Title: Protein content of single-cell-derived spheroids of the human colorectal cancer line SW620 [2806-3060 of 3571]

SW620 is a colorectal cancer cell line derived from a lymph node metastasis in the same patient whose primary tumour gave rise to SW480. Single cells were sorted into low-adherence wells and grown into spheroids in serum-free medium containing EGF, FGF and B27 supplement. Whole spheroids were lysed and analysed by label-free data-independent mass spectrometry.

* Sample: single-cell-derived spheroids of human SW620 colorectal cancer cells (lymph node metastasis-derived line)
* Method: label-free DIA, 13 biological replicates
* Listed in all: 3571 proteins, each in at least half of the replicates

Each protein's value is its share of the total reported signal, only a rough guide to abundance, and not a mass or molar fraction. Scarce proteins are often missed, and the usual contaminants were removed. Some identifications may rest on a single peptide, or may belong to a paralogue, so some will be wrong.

* NDUFA7 | 15 ppm, found in 12 of 13
* NSUN5 | 15 ppm, found in 11 of 13
* KDM1A | 15 ppm, found in 10 of 13
* XRCC4 | 15 ppm, found in 10 of 13
* RABEPK | 15 ppm, found in 9 of 13
* MTOR | 15 ppm, found in 11 of 13
* CNOT3 | 15 ppm, found in 9 of 13
* MRPL16 | 15 ppm, found in 9 of 13
* LAS1L | 15 ppm, found in 10 of 13
* SYT13 | 15 ppm, found in 12 of 13
* DHRS4 | 15 ppm, found in 9 of 13
* UBL5 | 15 ppm, found in 9 of 13
* RRAS2 | 15 ppm, found in 9 of 13
* MAPRE2 | 15 ppm, found in 10 of 13
* ADD1 | 15 ppm, found in 9 of 13
* BUD23 | 15 ppm, found in 8 of 13
* EXOSC3 | 15 ppm, found in 10 of 13
* SREK1 | 15 ppm, found in 8 of 13
* OXA1L | 15 ppm, found in 9 of 13
* DNM1 | 15 ppm, found in 8 of 13
* SKIC3 | 15 ppm, found in 10 of 13
* NDUFAF3 | 15 ppm, found in 10 of 13
* UAP1 | 15 ppm, found in 8 of 13
* MISP3 | 15 ppm, found in 9 of 13
* MALT1 | 15 ppm, found in 10 of 13
* SNX4 | 15 ppm, found in 11 of 13
* RPP25 | 15 ppm, found in 11 of 13
* DERL2 | 15 ppm, found in 11 of 13
* TOR1AIP2 | 15 ppm, found in 9 of 13
* ADPGK | 15 ppm
* DBT | 15 ppm, found in 9 of 13
* RABEP1 | 15 ppm, found in 11 of 13
* SARG | 15 ppm, found in 9 of 13
* MAN2B1 | 15 ppm, found in 10 of 13
* SWAP70 | 15 ppm, found in 9 of 13
* ZFR | 15 ppm, found in 8 of 13
* UTP3 | 15 ppm, found in 11 of 13
* UQCRQ | 15 ppm, found in 10 of 13
* PIK3R4 | 15 ppm, found in 11 of 13
* F11R | 15 ppm, found in 9 of 13
* ADNP | 15 ppm, found in 11 of 13
* HS1BP3 | 15 ppm, found in 8 of 13
* TMOD2 | 15 ppm, found in 10 of 13
* NUCB1 | 15 ppm, found in 10 of 13
* BRK1 | 15 ppm, found in 10 of 13
* TANGO6 | 15 ppm, found in 11 of 13
* STK26 | 15 ppm, found in 11 of 13
* CHTOP | 14 ppm, found in 10 of 13
* FASTKD2 | 14 ppm, found in 9 of 13
* TAF9/TAF9B | 14 ppm, found in 10 of 13
* ARHGEF5 | 14 ppm, found in 10 of 13
* WDHD1 | 14 ppm, found in 11 of 13
* DRAP1 | 14 ppm, found in 11 of 13
* EXOSC9 | 14 ppm, found in 10 of 13
* TAP1/TAP2 | 14 ppm, found in 7 of 13
* ME2 | 14 ppm, found in 9 of 13
* COPS7B | 14 ppm, found in 11 of 13
* KYAT3 | 14 ppm, found in 7 of 13
* NUDT19 | 14 ppm, found in 9 of 13
* TBCD | 14 ppm, found in 11 of 13
* ARHGEF16 | 14 ppm, found in 10 of 13
* PAM | 14 ppm, found in 10 of 13
* UBE2R2 | 14 ppm, found in 8 of 13
* CHRAC1 | 14 ppm, found in 10 of 13
* PPP4R2 | 14 ppm, found in 12 of 13
* NDUFB5 | 14 ppm, found in 9 of 13
* DMAP1 | 14 ppm, found in 10 of 13
* UQCR10 | 14 ppm, found in 9 of 13
* PER3 | 14 ppm, found in 11 of 13
* DCUN1D4 | 14 ppm, found in 10 of 13
* DYNLT3 | 14 ppm, found in 11 of 13
* PELO | 14 ppm, found in 9 of 13
* SH3BGRL2 | 14 ppm, found in 10 of 13
* IFT25 | 14 ppm, found in 8 of 13
* TMEM205 | 14 ppm, found in 10 of 13
* B3GAT3 | 14 ppm, found in 11 of 13
* SEL1L | 14 ppm, found in 8 of 13
* ALDH5A1 | 14 ppm, found in 10 of 13
* GIPC1 | 14 ppm, found in 8 of 13
* MICU2 | 14 ppm, found in 11 of 13
* PTGR2 | 14 ppm, found in 10 of 13
* CCZ1B/CCZ1 | 14 ppm, found in 7 of 13
* EEFSEC | 14 ppm, found in 9 of 13
* LSM4 | 14 ppm, found in 11 of 13
* SCARB2 | 14 ppm, found in 11 of 13
* SIN3A | 14 ppm, found in 10 of 13
* NOL6 | 14 ppm, found in 10 of 13
* NTMT1 | 14 ppm, found in 9 of 13
* NUP58 | 14 ppm, found in 9 of 13
* UTP6 | 14 ppm, found in 9 of 13
* NFS1 | 14 ppm, found in 10 of 13
* MINPP1 | 14 ppm, found in 10 of 13
* GBA3 | 13 ppm, found in 11 of 13
* VPS53 | 13 ppm, found in 9 of 13
* DPP9 | 13 ppm, found in 11 of 13
* PKN1 | 13 ppm, found in 10 of 13
* TMEM30A | 13 ppm, found in 10 of 13
* GMPPB | 13 ppm, found in 10 of 13
* TARBP1 | 13 ppm, found in 11 of 13
* MAGED1 | 13 ppm, found in 11 of 13
* QRICH1 | 13 ppm, found in 11 of 13
* EVPL | 13 ppm, found in 10 of 13
* SEC24A | 13 ppm, found in 11 of 13
* LIMS1 | 13 ppm, found in 10 of 13
* THOC5 | 13 ppm, found in 10 of 13
* YJU2 | 13 ppm, found in 10 of 13
* GMPPA | 13 ppm, found in 12 of 13
* SYF2 | 13 ppm, found in 8 of 13
* RBM27 | 13 ppm, found in 12 of 13
* PPP2R5D | 13 ppm, found in 10 of 13
* RBM42 | 13 ppm, found in 11 of 13
* PAXX | 13 ppm, found in 7 of 13
* RAB20 | 13 ppm, found in 7 of 13
* PBRM1 | 13 ppm, found in 10 of 13
* RBM34 | 13 ppm, found in 10 of 13
* UBE3A | 13 ppm, found in 11 of 13
* TIMMDC1 | 13 ppm, found in 9 of 13
* MRPL30 | 13 ppm, found in 11 of 13
* WDR46 | 13 ppm, found in 10 of 13
* CDH13 | 13 ppm, found in 7 of 13
* UBQLN4 | 13 ppm, found in 11 of 13
* METTL1 | 13 ppm, found in 9 of 13
* ADPRS | 13 ppm, found in 8 of 13
* PLXNB2 | 13 ppm, found in 11 of 13
* GCDH | 13 ppm, found in 9 of 13
* COPS9 | 13 ppm, found in 11 of 13
* ARHGEF7 | 13 ppm, found in 12 of 13
* LRRC57 | 13 ppm, found in 9 of 13
* DMTN | 13 ppm, found in 7 of 13
* KIF23 | 13 ppm, found in 7 of 13
* DPH2 | 13 ppm, found in 10 of 13
* MRPL48 | 13 ppm, found in 10 of 13
* CNPY4 | 13 ppm, found in 7 of 13
* TM9SF4 | 13 ppm, found in 10 of 13
* DIDO1 | 13 ppm, found in 9 of 13
* NELFB | 13 ppm, found in 10 of 13
* CLN5 | 13 ppm, found in 11 of 13
* DUSP12 | 13 ppm, found in 9 of 13
* SCAMP3 | 13 ppm, found in 10 of 13
* APOBEC3C | 13 ppm, found in 10 of 13
* EFNB2 | 13 ppm, found in 11 of 13
* DAP | 13 ppm, found in 12 of 13
* ABR | 13 ppm, found in 7 of 13
* SZRD1 | 12 ppm, found in 10 of 13
* AP2A2 | 12 ppm, found in 9 of 13
* EXOC6 | 12 ppm, found in 10 of 13
* ACP2 | 12 ppm, found in 9 of 13
* FXYD2 | 12 ppm, found in 7 of 13
* SRPRA | 12 ppm, found in 8 of 13
* GOLIM4 | 12 ppm, found in 10 of 13
* DDX50 | 12 ppm, found in 8 of 13
* SELENOO | 12 ppm, found in 10 of 13
* ZC3H14 | 12 ppm, found in 11 of 13
* FAM169A | 12 ppm
* EIF2B4 | 12 ppm, found in 10 of 13
* NUP188 | 12 ppm, found in 11 of 13
* CDKN2AIP | 12 ppm, found in 10 of 13
* POLR2M | 12 ppm, found in 7 of 13
* BAG5 | 12 ppm, found in 10 of 13
* SCCPDH | 12 ppm, found in 10 of 13
* COL18A1 | 12 ppm, found in 7 of 13
* RPS29 | 12 ppm, found in 8 of 13
* PSME4 | 12 ppm, found in 9 of 13
* MIER1 | 12 ppm, found in 10 of 13
* ISCA2 | 12 ppm, found in 9 of 13
* RPF2 | 12 ppm, found in 10 of 13
* PHPT1 | 12 ppm, found in 9 of 13
* NUDCD3 | 12 ppm, found in 8 of 13
* NOL3 | 12 ppm, found in 10 of 13
* DCTN5 | 12 ppm, found in 11 of 13
* AIDA | 12 ppm, found in 9 of 13
* TBC1D23 | 12 ppm, found in 8 of 13
* DDX52 | 12 ppm, found in 8 of 13
* PIGU | 12 ppm, found in 9 of 13
* PDIA5 | 12 ppm, found in 11 of 13
* MAPKAPK3 | 12 ppm, found in 12 of 13
* VMA22 | 12 ppm, found in 10 of 13
* PROX1 | 12 ppm, found in 8 of 13
* PITRM1 | 12 ppm, found in 12 of 13
* SLC12A4 | 12 ppm, found in 10 of 13
* DNAJB12 | 12 ppm, found in 11 of 13
* VPS4B | 12 ppm, found in 8 of 13
* BRI3BP | 12 ppm, found in 10 of 13
* GEMIN2 | 12 ppm, found in 10 of 13
* OSBPL11 | 12 ppm, found in 10 of 13
* UQCC1 | 12 ppm, found in 10 of 13
* BCAT2 | 12 ppm, found in 9 of 13
* AKAP8L | 12 ppm, found in 9 of 13
* FERMT1 | 12 ppm, found in 9 of 13
* MPP7 | 12 ppm, found in 8 of 13
* PARN | 12 ppm, found in 9 of 13
* TASOR | 11 ppm, found in 10 of 13
* ABCB7 | 11 ppm, found in 9 of 13
* SPINT2 | 11 ppm, found in 10 of 13
* RRP7A | 11 ppm, found in 8 of 13
* CHMP3 | 11 ppm, found in 9 of 13
* GINS4 | 11 ppm, found in 10 of 13
* CHAC2 | 11 ppm, found in 8 of 13
* FNBP4 | 11 ppm, found in 7 of 13
* NBDY | 11 ppm, found in 12 of 13
* MT-ATP6 | 11 ppm, found in 10 of 13
* STK39 | 11 ppm, found in 9 of 13
* P3H1 | 11 ppm, found in 9 of 13
* DPM3 | 11 ppm, found in 11 of 13
* ERBIN | 11 ppm, found in 9 of 13
* ARL6IP4 | 11 ppm, found in 9 of 13
* GTF3C5 | 11 ppm, found in 10 of 13
* STRBP | 11 ppm, found in 9 of 13
* POLR1G | 11 ppm, found in 9 of 13
* KIF15 | 11 ppm, found in 12 of 13
* SAP30 | 11 ppm, found in 9 of 13
* LYZ | 11 ppm, found in 7 of 13
* AKT1 | 11 ppm, found in 12 of 13
* IRF2BP1 | 11 ppm, found in 11 of 13
* ABHD12 | 11 ppm, found in 10 of 13
* USP28 | 11 ppm, found in 11 of 13
* ZC3H18 | 11 ppm, found in 9 of 13
* IPO8 | 11 ppm, found in 10 of 13
* VPS33A | 11 ppm, found in 10 of 13
* SBDS | 11 ppm, found in 11 of 13
* SPC24 | 11 ppm, found in 11 of 13
* ROBO1 | 11 ppm, found in 11 of 13
* RBFOX2 | 11 ppm, found in 11 of 13
* ZCRB1 | 11 ppm, found in 9 of 13
* ATP6V1D | 11 ppm, found in 9 of 13
* PNO1 | 11 ppm, found in 9 of 13
* ACBD7 | 11 ppm, found in 12 of 13
* GSTZ1 | 11 ppm, found in 7 of 13
* MZT2B | 11 ppm, found in 10 of 13
* MRM3 | 11 ppm, found in 10 of 13
* L1RE1 | 11 ppm, found in 8 of 13
* GPN1 | 11 ppm, found in 11 of 13
* ARPC1A | 11 ppm, found in 9 of 13
* VKORC1L1 | 11 ppm, found in 10 of 13
* MED21 | 11 ppm, found in 9 of 13
* MCCC1 | 11 ppm, found in 8 of 13
* AP3S1 | 11 ppm, found in 11 of 13
* ARG2 | 11 ppm, found in 9 of 13
* CCDC25 | 11 ppm, found in 8 of 13
* SLC25A25/SLC25A23 | 11 ppm, found in 12 of 13
* CEP170 | 11 ppm, found in 8 of 13
* STRN3 | 11 ppm, found in 9 of 13
* ZNF217 | 11 ppm, found in 7 of 13
* DNTTIP2 | 11 ppm, found in 11 of 13
* SLC35B2 | 11 ppm, found in 7 of 13
* ANKS1B | 11 ppm, found in 8 of 13
* SPOUT1 | 11 ppm, found in 12 of 13
* CD81 | 11 ppm, found in 10 of 13
* EPM2AIP1 | 11 ppm, found in 8 of 13
* WASHC5 | 11 ppm, found in 10 of 13
* GTF2E2 | 10 ppm, found in 9 of 13
* MACC1 | 10 ppm, found in 7 of 13
* ATG16L1 | 10 ppm, found in 11 of 13
* TBC1D10B | 10 ppm, found in 9 of 13
* GCC2 | 10 ppm, found in 11 of 13